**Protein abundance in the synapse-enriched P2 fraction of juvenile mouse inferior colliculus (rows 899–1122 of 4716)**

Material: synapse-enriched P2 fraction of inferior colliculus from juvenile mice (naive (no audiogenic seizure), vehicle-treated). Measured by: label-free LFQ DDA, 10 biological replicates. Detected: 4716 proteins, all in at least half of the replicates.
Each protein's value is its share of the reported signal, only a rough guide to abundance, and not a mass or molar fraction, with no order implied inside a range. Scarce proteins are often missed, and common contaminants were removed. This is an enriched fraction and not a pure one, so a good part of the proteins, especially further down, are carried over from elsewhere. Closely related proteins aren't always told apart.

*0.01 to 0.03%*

| gene name | annotated in |
| --- | --- |
| Abca1 | cell membrane and endosome |
| Abhd12 | endoplasmic reticulum and mitochondrion |
| Abr | cell projection and dendritic spine |
| Acad9 | mitochondrion |
| Acat2 | cytoplasm and cytosol |
| Acot9/Acot10 | mitochondrion |
| Acsl1 | mitochondrion and peroxisome |
| Acss3 | mitochondrion |
| Add3 | cytoplasm and cytoskeleton |
| Adh5 | cytoplasm |
| Akr1a1 | cytoplasm and cytosol |
| Akr1b1 | cytoplasm |
| Aldh1l1 | cytoplasm and cytosol |
| Ank3 |  |
| Ap3b2 | cytoplasmic vesicle and clathrin-coated vesicle membrane |
| App | cell membrane and membrane |
| Arfgap1 |  |
| Arfip2 | Golgi |
| Arl6ip5 | endoplasmic reticulum and cell membrane |
| Armc10 | endoplasmic reticulum and mitochondrion |
| Arpc1a | cytoplasm and cytoskeleton |
| Arpc5 | cytoplasm and cytoskeleton |
| Asah1 | lysosome and secreted |
| Atad1 | mitochondrion and peroxisome |
| Atl1 | endoplasmic reticulum and Golgi |
| Atox1 |  |
| Atp13a1 | endoplasmic reticulum |
| Atp1a4 | cell membrane |
| AW551984 |  |
| Blmh | cytoplasm and cytoplasmic granule |
| C2cd2l | endoplasmic reticulum and cell membrane |
| Cacna2d2 | membrane |
| Cadm4 | membrane |
| Caskin1 | cytoplasm |
| Cd81 | cell membrane and basolateral cell membrane |
| Cdc37 | cytoplasm |
| Chchd6 | mitochondrion |
| Chmp4b | cytoplasm and cytosol |
| Chordc1 |  |
| Cit | cytoplasm |
| Cndp2 | cytoplasm |
| Cntfr | cell membrane |
| Coa7 | mitochondrion |
| Coro1b | cytoplasm and cytoskeleton |
| Cse1l | cytoplasm and nucleus |
| Cstb | cytoplasm |
| Ctsl | lysosome and apical cell membrane |
| Cyb5r3 | endoplasmic reticulum and mitochondrion |
| Cyrib | membrane and mitochondrion |
| D17h6s53e |  |
| Dctn3 | cytoplasm and cytoskeleton |
| Ddx3x/D1Pas1 | cell membrane and nucleus |
| Ddx6 | cytoplasm and p-body |
| Dhrs1 | endoplasmic reticulum |
| Dlg4 | cell membrane and postsynaptic density |
| Dmxl2 | cytoplasmic vesicle and secretory vesicle |
| Dnaja2 | membrane |
| Dock7 | cell projection and axon |
| Dpp10 | cell membrane |
| Dynlt3 | nucleus and cytoplasm |
| Eea1 | cytoplasm and early endosome membrane |
| Eif2s1 | cytoplasm and stress granule |
| Eif2s3x | cytoplasm and cytosol |
| Eif3a | cytoplasm and cytoskeleton |
| Elavl4 | cytoplasm and perikaryon |
| Eps15l1 | cell membrane and nucleus |
| Ermn | cytoplasm and cytoskeleton |
| Esd | cytoplasm and cytoplasmic vesicle |
| Etf1 | cytoplasm |
| Fabp3 | cytoplasm |
| Faim2 | cell membrane and membrane raft |
| Farp1 | cell membrane and synapse |
| Farsb | cytoplasm |
| Fkbp1b | cytoplasm and sarcoplasmic reticulum |
| Fkbp2 | endoplasmic reticulum |
| Flot1 | cell membrane and endosome |
| Fundc2 | mitochondrion and nucleus |
| Gaa | lysosome |
| Gabrb2 | postsynaptic cell membrane and cell membrane |
| Ganab | endoplasmic reticulum and Golgi |
| Gcn1 | cytoplasm |
| Gk | mitochondrion and nucleus |
| Glod4 | mitochondrion |
| Glrx | cytoplasm |
| Glrx5 | mitochondrion |
| Gng12 | cell membrane |
| Gng5 | cell membrane |
| Gnl1 |  |
| Gpd1 | cytoplasm |
| Gpd1l | cytoplasm |
| Gps1 | cytoplasm and nucleus |
| Gria2 | cell membrane and postsynaptic cell membrane |
| Gsn | cytoplasm and cytoskeleton |
| Gstt1 | cytoplasm and nucleus |
| H2bc4/H2bc9/H2bc14/… | nucleus and chromosome |
| Hagh | mitochondrion and cytoplasm |
| Hcn2 | cell membrane |
| Hdhd2 |  |
| Hibch | mitochondrion |
| Hip1r | cytoplasm and perinuclear region |
| Hmgcl | mitochondrion and peroxisome |
| Hmox2 | microsome membrane and endoplasmic reticulum |
| Hnrnpa0 | nucleus |
| Hnrnpa3 | nucleus |
| Htt | cytoplasm and nucleus |
| Idh1 | cytoplasm and cytosol |
| Impa1 | cytoplasm |
| Khdrbs1 | nucleus and cytoplasm |
| Kif21b | cytoplasm and cytoskeleton |
| Kif2a | cytoplasm and cytoskeleton |
| Kpnb1 | cytoplasm and nucleus |
| Ktn1 |  |
| Lamp5 | cytoplasmic vesicle membrane and cell membrane |
| Lap3 | cytoplasm |
| Lin7a | cell membrane and basolateral cell membrane |
| Lrpprc | mitochondrion and nucleus |
| Lynx1 | cell membrane and cell projection |
| Mark1 | cell membrane and cytoplasm |
| Micos13 | mitochondrion |
| Mlec | endoplasmic reticulum |
| Mpp2 | cell projection and dendrite |
| Mpst | cytoplasm and mitochondrion |
| Msi2 | cytoplasm |
| Msn | cell membrane and cytoplasm |
| Mt3 |  |
| Mtdh | endoplasmic reticulum and nucleus |
| Mthfd1l | mitochondrion |
| Mtpn | cytoplasm and nucleus |
| Mtx2 | mitochondrion |
| Myl12b/Myl9 |  |
| Nap1l1 | nucleus and cytoplasm |
| Nap1l5 | nucleus |
| Nars1 | cytoplasm |
| Ncan | secreted |
| Ncl | nucleus and nucleolus |
| Ncs1 | Golgi and postsynaptic density |
| Ndufs8 | mitochondrion |
| Nomo1 | endoplasmic reticulum |
| Nova1 | nucleus |
| Nrcam | cell membrane and cell projection |
| Ntrk2 | cell membrane and endosome membrane |
| Oxr1 | mitochondrion and nucleus |
| Pacs1 | Golgi |
| Padi2 | cytoplasm |
| Pals2 | membrane |
| Pdia4 | endoplasmic reticulum and melanosome |
| Pex3 | peroxisome |
| Pgam5 | mitochondrion |
| Phf24 |  |
| Pi4ka | cytoplasm and cell membrane |
| Pigt | endoplasmic reticulum |
| Pin1 | nucleus and cytoplasm |
| Pip4k2b | endoplasmic reticulum and cell membrane |
| Pip5k1c | cell membrane and endomembrane system |
| Plcb1 | nucleus and cytoplasm |
| Por | endoplasmic reticulum |
| Ppp2ca | cytoplasm and nucleus |
| Ppt1 | lysosome and secreted |
| Praf2 | endosome membrane |
| Prepl | cytoplasm and cytosol |
| Prkar1a | cell membrane |
| Prkca |  |
| Prkcg | cytoplasm and perinuclear region |
| Prkcsh | endoplasmic reticulum |
| Psd3 | cell membrane and cell projection |
| Psma7 | cytoplasm and nucleus |
| Psmb2 | cytoplasm and nucleus |
| Psmb3 | cytoplasm and nucleus |
| Psmb6 | cytoplasm and nucleus |
| Psmd11 |  |
| Ptpn11 | cytoplasm |
| Ptprn2 | cytoplasmic vesicle and secretory vesicle membrane |
| Rab11fip5 |  |
| Rab18 | endoplasmic reticulum and Golgi |
| Rab5a | cell membrane and early endosome membrane |
| Rab5c | cell membrane and early endosome membrane |
| Rnf20 | nucleus |
| Rpl36a | cytoplasm |
| Rpl3l |  |
| Rps24 | cytoplasm and nucleus |
| Rundc3a |  |
| Ryr3 | sarcoplasmic reticulum membrane |
| S100a13 | cytoplasm and secreted |
| Sars1 | cytoplasm and nucleus |
| Scn2a | cell membrane |
| Scn2b | cell membrane and cell projection |
| Sec22b | endoplasmic reticulum and Golgi |
| Septin9 | cytoplasm and cytoskeleton |
| Serbp1 | cytoplasm and nucleus |
| Set | cytoplasm and cytosol |
| Sgip1 | membrane and clathrin-coated pit |
| Sh3bgrl2 | nucleus |
| Sh3glb2 | cytoplasm |
| Slc4a10 | basolateral cell membrane and apical cell membrane |
| Slc8a1 | cell membrane |
| Slc8a2 | cell membrane and basolateral cell membrane |
| Snd1 | cytoplasm and nucleus |
| Snph | membrane and synapse |
| Snx27 | early endosome membrane and cytoplasm |
| Sparc | secreted and extracellular space |
| Sptbn2 |  |
| Srcin1 | cytoplasm and cytoskeleton |
| Srsf3 | nucleus and cytoplasm |
| Stam | cytoplasm and early endosome membrane |
| Tenm1 | cell membrane and cytoplasm |
| Thop1 | cytoplasm |
| Timm13 | mitochondrion |
| Tln2 | cytoplasm and cell junction |
| Tmed10 | endoplasmic reticulum and Golgi |
| Tomm20 | mitochondrion |
| Tomm5 | mitochondrion |
| Tsfm | mitochondrion |
| Txnl1 | cytoplasm and nucleus |
| Ube2l3 | nucleus and cytoplasm |
| Ube2v1 | nucleus |
| Ubqln2 | cytoplasm and nucleus |
| Usp47 | cytoplasm |
| Vamp4 | Golgi |
| Vcan | secreted and extracellular space |
| Vgf | secreted and cytoplasmic vesicle |
| Vim | cytoplasm and cytoskeleton |
| Vps13a | mitochondrion and endoplasmic reticulum |
| Vps52 | Golgi and endosome membrane |
| Wbp2 | cytoplasm and nucleus |